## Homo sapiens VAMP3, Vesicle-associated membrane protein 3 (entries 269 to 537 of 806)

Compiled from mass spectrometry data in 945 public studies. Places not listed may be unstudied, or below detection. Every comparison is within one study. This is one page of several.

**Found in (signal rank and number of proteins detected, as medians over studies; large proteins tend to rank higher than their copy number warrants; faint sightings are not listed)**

HSMM-C3 cells | rank 1600 of 4100 (1 study)
kidney cortex | rank 1700 of 4600 (2 studies, 1600 to 1700)
mature scar | rank 920 of 1400 (1 study)
coronary artery smooth muscle cells | rank 1500 of 3800 (1 study)
HepAD38 cells | rank 1600 of 4400 (1 study)
iPSC-derived cardiomyocyte differentiation culture | rank 1600 of 4400 (1 study)
colon mucosa | rank 1600 of 4000 (2 studies, 1200 to 1900)
neuroblastoma cells | rank 980 of 1600 (3 studies, 160 to 1900)
oocytes | rank 1100 of 1900 (1 study)
iPSC-derived astrocytes | rank 2100 of 6800 (4 studies, 410 to 2900)
pancreatic stellate cells | rank 1600 of 4200 (1 study)
colon goblet cells | rank 2100 of 6800 (1 study)
DAOY cells | rank 1900 of 5900 (2 studies, 1500 to 2400)
QBI-293 cells | rank 2100 of 7000 (1 study)
imBMEP-A cells | rank 1500 of 3500 (1 study)
SF188 cells | rank 1300 of 2800 (1 study)
tumor-associated macrophages | rank 1700 of 4700 (2 studies, 1000 to 2400)
colon | rank 1700 of 4400 (5 studies, 970 to 2900)
293T cells | rank 1900 of 5400 (2 studies, 1500 to 2200)
Caco-2 cells | rank 1800 of 4900 (4 studies, 880 to 2200)
white matter | rank 1400 of 3100 (4 studies, 500 to 3100)
Huh1 cells | rank 2000 of 5900 (2 studies, 1800 to 2100)
293T cells (Homo sapiens with Severe acute respiratory syndrome coronavirus 2) | rank 2300 of 7600 (1 study)
A-498 cells | rank 1900 of 5300 (2 studies, 940 to 2800)
cultured cancer cells | rank 2400 of 8300 (1 study)
trophectoderm-like cells | rank 2400 of 8600 (1 study)
breast tumor | rank 1600 of 3700 (4 studies, 890 to 1900)
skeletal muscle | rank 1400 of 3000 (7 studies, 990 to 3100)
HAP1 cells | rank 2200 of 7000 (6 studies, 1100 to 2800)
BJ-5ta cells | rank 2100 of 6400 (1 study)
left ventricle | rank 1800 of 5000 (5 studies, 1600 to 4100)
soleus muscle | rank 2000 of 5800 (1 study)
A549-ACE2 cells (Homo sapiens with Severe acute respiratory syndrome-related coronavirus) | rank 2000 of 5700 (1 study)
colorectal tumor | rank 1900 of 5100 (4 studies, 1800 to 3500)
SW620 cells | rank 2100 of 6500 (5 studies, 1700 to 3900)
rectal cancer | rank 1700 of 4000 (1 study)
bone marrow plasma cells | rank 1400 of 2800 (1 study)
dental pulp stem cells | rank 1700 of 4400 (1 study)
SQ20B cells | rank 1500 of 3200 (1 study)
brown adipocytes | rank 1500 of 3100 (1 study)
SK-N-SH cells | rank 1500 of 3300 (1 study)
CCRF-CEM cells | rank 1600 of 3600 (1 study)
ALL-SIL cells | rank 1500 of 3300 (1 study)
naive B cells | rank 1100 of 1800 (1 study)
T47D cells | rank 1700 of 4200 (6 studies, 560 to 3200)
differentiated neural progenitor cells | rank 2100 of 5900 (1 study)
left atrial appendage | rank 1200 of 2200 (1 study)
A549 cells (Homo sapiens with Influenza A virus) | rank 2200 of 7100 (4 studies, 670 to 3100)
SiHa cells (Homo sapiens with Human papillomavirus type 16) | rank 1700 of 3900 (1 study)
HPAF-II cells | rank 1900 of 4900 (1 study)
lentoid bodies | rank 2500 of 8700 (1 study)
right atrium | rank 2000 of 5200 (2 studies, 1800 to 2100)
placenta barrier model | rank 2300 of 7000 (1 study)
aortic valve | rank 1700 of 3800 (1 study)
SK-N-BE(2) cells | rank 2000 of 5600 (1 study)
SW480 and SW620 cells | rank 1600 of 3700 (1 study)
WM239A cells | rank 2300 of 7200 (1 study)
subcutaneous adipose tissue | rank 1500 of 3100 (4 studies, 830 to 2100)
OVCAR-8 cells | rank 2200 of 6300 (2 studies, 1400 to 2900)
Burkitt lymphoma tumor | rank 1900 of 4900 (1 study)
P12-ICHIKAWA cells | rank 1600 of 3300 (1 study)
Capan-2 cells | rank 1600 of 3600 (2 studies, 1300 to 2000)
SGBS preadipocytes | rank 1400 of 2600 (1 study)
iPSC-derived macrophages | rank 1800 of 4500 (4 studies, 1100 to 4200)
urothelial tumoroids | rank 1700 of 3800 (1 study)
prostate cancer cells | rank 2500 of 8400 (2 studies, 1900 to 3100)
brainstem organoids | rank 1500 of 3000 (1 study)
GP2d cells | rank 2200 of 6200 (1 study)
THP-1 macrophages | rank 2100 of 5500 (3 studies, 980 to 2500)
VM-Cub-1 cells | rank 1400 of 2400 (1 study)
ChiPS4 cells | rank 1700 of 3900 (1 study)
lung adenocarcinoma cells | rank 2400 of 7100 (2 studies, 2300 to 2400)
BE(2)-C cells | rank 1600 of 3500 (1 study)
AsPC-1 cells | rank 2000 of 5300 (2 studies, 1900 to 2200)
SW1990 cells | rank 2400 of 7000 (1 study)
pheochromocytoma cells | rank 1700 of 3600 (1 study)
A549-ACE2 cells | rank 2100 of 5400 (2 studies, 1700 to 2400)
KARPAS-45 cells | rank 1600 of 3400 (1 study)
SK-N-BE(2) cells (Homo sapiens with Human alphaherpesvirus 3) | rank 2100 of 5600 (1 study)
trophoblast stem cells | rank 1900 of 4400 (1 study)
iris | rank 1500 of 2800 (1 study)
MKN45 cells | rank 1400 of 2400 (1 study)
HSB-2 cells | rank 1700 of 3300 (1 study)
Hs 578T cells | rank 2200 of 5800 (1 study)
A549-ACE2 cells (Homo sapiens with Severe acute respiratory syndrome coronavirus 2) | rank 2100 of 5400 (2 studies, 2000 to 2300)
BT-549 cells | rank 2200 of 5900 (4 studies, 930 to 4900)
Huh7 cells (Homo sapiens with Severe acute respiratory syndrome coronavirus 2) | rank 2200 of 5900 (2 studies, 2100 to 2400)
cardiac fibroblasts | rank 1600 of 3200 (2 studies, 730 to 2600)
LNCaP AI cells | rank 2400 of 6700 (1 study)
melanoma | rank 2500 of 7300 (3 studies, 760 to 3500)
SUP-T1 cells | rank 1600 of 3100 (1 study)
pancreas | rank 2300 of 6200 (3 studies, 1700 to 3200)
A375 cells | rank 2200 of 5700 (10 studies, middle half 1200 to 3300)
Caco-2 cells (Homo sapiens with Severe acute respiratory syndrome coronavirus 2) | rank 2100 of 4900 (3 studies, 1800 to 2200)
PEER cells | rank 1700 of 3400 (1 study)
thoracic aorta | rank 2400 of 6800 (1 study)
intermediate monocytes | rank 1900 of 4100 (1 study)
COR-L24 cells | rank 2700 of 8500 (1 study)
SK-MEL-2 cells | rank 2400 of 6600 (1 study)
testis | rank 2300 of 5700 (1 study)
gingival fibroblasts (Homo sapiens with Human alphaherpesvirus 1) | rank 2200 of 5200 (1 study)
kidney | rank 1700 of 3200 (3 studies, 890 to 2900)
frontal cortex | rank 2200 of 5500 (2 studies, 1800 to 2600)
HPB-ALL cells | rank 1700 of 3200 (1 study)
heart | rank 2000 of 4300 (2 studies, 1700 to 2300)
epidermis of skin equivalent | rank 1800 of 3700 (1 study)
carotid atherosclerotic plaque | rank 1700 of 3000 (2 studies, 960 to 2400)
iPSC-derived cardiac cells | rank 2500 of 6800 (1 study)
cerebral organoids | rank 2300 of 5400 (2 studies, 1100 to 3400)
Jurkat cells | rank 2500 of 6700 (6 studies, 1500 to 3300)
UT-7 cells | rank 2300 of 5900 (1 study)
colon organoids | rank 2600 of 7500 (1 study)
SK-BR-3 cells | rank 2100 of 4500 (2 studies, 1600 to 2500)
RERF-LC-KJ cells | rank 1800 of 3300 (1 study)
hepatocytes | rank 2200 of 5200 (2 studies, 1900 to 2500)
OV81.2 cells | rank 2600 of 7200 (1 study)
A549 cells (Homo sapiens with Severe acute respiratory syndrome coronavirus 2) | rank 1900 of 3700 (2 studies, 1500 to 2300)
HBLAK cells | rank 1500 of 2400 (1 study)
blood neutrophils | rank 2000 of 4000 (5 studies, 1000 to 2400)
trophectoderm stem cells | rank 1700 of 3000 (1 study)
MDA-MB-468 cells | rank 2000 of 4000 (3 studies, 1500 to 5500)
OCI-AML3 cells | rank 2200 of 5100 (2 studies, 1300 to 3200)
CD34+ bone marrow cells | rank 2000 of 4100 (1 study)
valve interstitial cells | rank 2800 of 7600 (1 study)
medulloblastoma | rank 2700 of 7200 (1 study)
CD8+ T cells | rank 1500 of 2100 (1 study)
cardiac organoids | rank 2300 of 5200 (2 studies, 1100 to 3500)
mesangial cells | rank 2600 of 6800 (1 study)
high-grade glioma | rank 2200 of 4600 (1 study)
HPAC cells | rank 2000 of 4100 (2 studies, 1100 to 3000)
glioblastoma tumor | rank 1800 of 3100 (1 study)
NUGC-4 cells | rank 1600 of 2300 (1 study)
MCF7 cells | rank 2200 of 4600 (22 studies, middle half 1700 to 3000)
pancreatic duct-like organoids | rank 2300 of 5200 (2 studies, 2000 to 2600)
brain | rank 2300 of 4900 (2 studies, 2000 to 2500)
luminal progenitor cells | rank 2500 of 5800 (1 study)
pancreatic cancer cells | rank 2700 of 7000 (2 studies, 1700 to 3700)
C-28/I2 cells | rank 2000 of 3800 (1 study)
bone marrow stromal cells | rank 1700 of 2800 (2 studies, 690 to 2800)
RS4;11 cells | rank 2500 of 5800 (1 study)
hematopoietic stem cells | rank 1900 of 3500 (1 study)
MOLM-13 cells | rank 2800 of 7600 (2 studies, 2000 to 3700)
A549 cells (Homo sapiens with Human adenovirus C serotype 5) | rank 2500 of 5600 (1 study)
22Rv1 cells | rank 2400 of 5200 (5 studies, 1500 to 2800)
UM-UC-3 cells | rank 1800 of 3100 (1 study)
lung | rank 1900 of 3400 (7 studies, 820 to 3700)
metastatic pancreatic ductal adenocarcinoma tumor | rank 2800 of 7000 (1 study)
NT2-D1 cells | rank 2300 of 4800 (1 study)
bladder cancer cell lines | rank 2300 of 4900 (1 study)
OE33 cells | rank 2300 of 4600 (2 studies, 1800 to 2700)
Huh7 cells (Homo sapiens with SARS coronavirus) | rank 2700 of 6500 (1 study)
patient-derived glioblastoma cells | rank 2200 of 4100 (1 study)
KM12C cells | rank 2800 of 6800 (1 study)
U2OS cells | rank 2400 of 5000 (10 studies, middle half 2100 to 2900)
adrenal gland | rank 2800 of 6900 (2 studies, 790 to 4900)
organotypic epidermis | rank 2800 of 6700 (1 study)
pancreatic cancer cell lines | rank 2000 of 3500 (1 study)
AC16 cells (Homo sapiens with Severe acute respiratory syndrome coronavirus 2) | rank 2300 of 4400 (1 study)
Patu-T cells | rank 1800 of 2800 (1 study)
UPMM3 cells | rank 2000 of 3200 (1 study)
AML blasts | rank 2600 of 5800 (2 studies, 1700 to 3600)
U937 cells | rank 2400 of 4900 (3 studies, 1700 to 2900)
diffuse intrinsic pontine glioma cells | rank 2000 of 3300 (1 study)
MOLT-16 cells | rank 2000 of 3400 (1 study)
MIA PaCa-2 cells | rank 2500 of 5200 (11 studies, middle half 1100 to 3200)
Calu-3 cells (Homo sapiens with Severe acute respiratory syndrome coronavirus 2) | rank 3000 of 7400 (2 studies, 2100 to 4000)
CD34+ hematopoietic stem/progenitor cells | rank 3000 of 7000 (1 study)
ARPE-19 cells | rank 2900 of 6600 (2 studies, 1500 to 4300)
DKFZ-BT66 cells | rank 2700 of 5700 (1 study)
PNT1A cells | rank 2600 of 5300 (1 study)
HPNE cells | rank 2500 of 4900 (1 study)
pluripotent stem cells | rank 2700 of 5600 (1 study)
IMR-90 cells | rank 3100 of 7500 (1 study)
olfactory neuroepithelial cells | rank 2000 of 2900 (1 study)
prostate cancer organoids | rank 3000 of 7100 (1 study)
KURAMOCHI cells | rank 2600 of 5100 (1 study)
DKFZ-BT40 cells | rank 2700 of 5600 (1 study)
RKO cells | rank 3100 of 7100 (4 studies, 1600 to 4700)
KM12SM cells | rank 3000 of 6700 (1 study)
HEL92.1.7 cells | rank 2800 of 5800 (1 study)
THP-1 cells (Homo sapiens with Mycobacterium marinum) | rank 2000 of 3100 (1 study)
A1847 cells | rank 2400 of 4400 (1 study)
heart left ventricle | rank 2400 of 4300 (4 studies, 950 to 4500)
foreskin fibroblasts | rank 3200 of 7200 (1 study)
KG-1 cells | rank 2900 of 6000 (1 study)
LNCaP cells | rank 3000 of 6400 (4 studies, 2200 to 5000)
WPMY-1 cells | rank 2100 of 3100 (1 study)
proximal tubular epithelial cells | rank 3000 of 6400 (1 study)
Mono-Mac-6 cells | rank 2900 of 6000 (1 study)
A549-hACE2 cells | rank 3100 of 6700 (1 study)
astrocytes | rank 2600 of 4800 (2 studies, 1300 to 3900)
AGS cells | rank 2700 of 5300 (3 studies, 2500 to 4600)
SaOS-2 cells | rank 3200 of 7000 (1 study)
chronic lymphocytic leukemia cells | rank 2400 of 4000 (2 studies, 2400 to 2500)
A549-hACE2 cells (Homo sapiens with Severe acute respiratory syndrome coronavirus 2) | rank 3100 of 6700 (1 study)
cortical organoids | rank 2700 of 4800 (1 study)
pericytes (Homo sapiens with Severe acute respiratory syndrome coronavirus 2) | rank 3100 of 6500 (1 study)
skin tumor | rank 3100 of 6500 (1 study)
stem cell-derived cardiomyocyte aggregates | rank 2500 of 4000 (1 study)
iPSC-derived cardioids | rank 2600 of 4600 (1 study)
BT-474 cells | rank 3000 of 6100 (3 studies, 1200 to 4000)
MV4-11 cells | rank 3100 of 6300 (4 studies, 1300 to 3700)
KM12 cells | rank 3200 of 6700 (1 study)
induced neurons | rank 3500 of 7600 (1 study)
BT-20 cells | rank 3600 of 8100 (1 study)
MM1 cells | rank 3200 of 6400 (4 studies, 1600 to 4800)
ML-2 cells | rank 3000 of 5800 (1 study)
skin-derived mast cells | rank 2600 of 4100 (1 study)
nasal epithelium ALI culture | rank 2600 of 4300 (1 study)
Calu-3 cells | rank 3400 of 7400 (2 studies, 1800 to 5100)
embryonic stem cells | rank 3400 of 7200 (5 studies, 1200 to 6100)
nasal epithelium ALI culture (Homo sapiens with Severe acute respiratory syndrome coronavirus 2) | rank 2700 of 4300 (1 study)
LS180 cells | rank 4200 of 11000 (1 study)
HEK293A cells | rank 2700 of 4400 (1 study)
PeTa cells | rank 2500 of 3700 (1 study)
SK-N-SH cells (Homo sapiens with Severe acute respiratory syndrome coronavirus 2) | rank 2800 of 4600 (1 study)
pericytes (Homo sapiens with Human immunodeficiency virus 1 with Severe acute respiratory syndrome coronavirus 2) | rank 3300 of 6500 (1 study)
LS174T cells | rank 2900 of 4700 (2 studies, 1700 to 4100)
iPSC-derived astrocytes (Homo sapiens with JC polyomavirus) | rank 3600 of 7600 (1 study)
urothelial cells | rank 3700 of 7500 (1 study)
HFFF-TERT fibroblasts (Homo sapiens with human cytomegalovirus) | rank 3200 of 5800 (1 study)
H9 embryonic stem cells | rank 2900 of 4600 (1 study)
urothelial cells (Homo sapiens with BK polyomavirus) | rank 3700 of 7500 (1 study)
MEG-01 cells | rank 3700 of 7300 (2 studies, 3300 to 4200)
pericytes | rank 3500 of 6500 (1 study)
cholangiocytes | rank 3800 of 7500 (1 study)
N/TERT-1 keratinocytes | rank 3600 of 6900 (1 study)
HFF cells infected with parasites (Toxoplasma gondii with Homo sapiens) | rank 2800 of 4000 (1 study)
KG-1a cells | rank 3400 of 6000 (1 study)
K562 cells | rank 3400 of 6100 (10 studies, middle half 2400 to 4500)
hippocampus | rank 3000 of 4700 (2 studies, 2500 to 3500)
Panc 10.05 cells | rank 3300 of 5500 (1 study)
A673 cells | rank 3400 of 5900 (2 studies, 2500 to 4400)
ME-1 cells | rank 3400 of 5800 (1 study)
SET-2 cells | rank 3500 of 5900 (1 study)
MM6 cells | rank 3500 of 5900 (1 study)
pancreatic tumor | rank 4100 of 8200 (2 studies, 3300 to 4900)
renal proximal tubular epithelial cells | rank 4000 of 7500 (1 study)
breast | rank 3500 of 5900 (3 studies, 940 to 3500)
renal proximal tubular epithelial cells (Homo sapiens with BK polyomavirus) | rank 4000 of 7500 (1 study)
OCI-AML5 cells | rank 3500 of 5900 (1 study)
PL-21 cells | rank 3500 of 5700 (1 study)
lung microvascular endothelial cells | rank 3100 of 4600 (1 study)
OCI-AML2 cells | rank 3600 of 6100 (1 study)
induced pluripotent stem cells | rank 4000 of 7300 (9 studies, middle half 2100 to 4500)
ovarian clear cell carcinoma cells | rank 3700 of 6100 (1 study)
iPSC-derived myoblasts | rank 3600 of 5700 (1 study)
KMS-34 cells | rank 3300 of 4700 (1 study)
SIG-M5 cells | rank 3700 of 5800 (1 study)
NB4 cells | rank 3700 of 6000 (1 study)
hESC-derived organoids | rank 4100 of 7200 (1 study)
temporal cortex | rank 3600 of 5300 (1 study)
EA.hy926 cells | rank 4400 of 7900 (2 studies, 2500 to 6200)
astrocytes (Homo sapiens with Human immunodeficiency virus 1 with Severe acute respiratory syndrome coronavirus 2) | rank 3700 of 5600 (1 study)
HFFF2 cells (Homo sapiens with Human betaherpesvirus 5) | rank 4100 of 6800 (1 study)
HFFF2 cells | rank 4100 of 6700 (1 study)
PSN1 cells | rank 4700 of 8900 (1 study)
SW1463 cells | rank 4700 of 8600 (1 study)
PLB-985 cells | rank 3900 of 5900 (1 study)
primary hepatocytes | rank 3700 of 5400 (2 studies, 3400 to 4100)
Ewing sarcoma xenograft tumors (Homo sapiens with Mus musculus) | rank 3800 of 5600 (1 study)
A2780 cells | rank 4500 of 7600 (2 studies, 4300 to 4700)
astrocytes (Homo sapiens with Severe acute respiratory syndrome coronavirus 2) | rank 3900 of 5600 (1 study)
NCI-H929 cells | rank 4800 of 8500 (1 study)
Kasumi-1 cells | rank 4000 of 5900 (1 study)
A549 cells (Homo sapiens with Simian adenovirus Y25 with Severe acute respiratory syndrome coronavirus 2) | rank 4200 of 6400 (1 study)
choroid plexus organoids | rank 4300 of 6300 (1 study)
fibroblasts (Homo sapiens with human cytomegalovirus) | rank 4500 of 6600 (1 study)
embryoid bodies | rank 4900 of 7200 (1 study)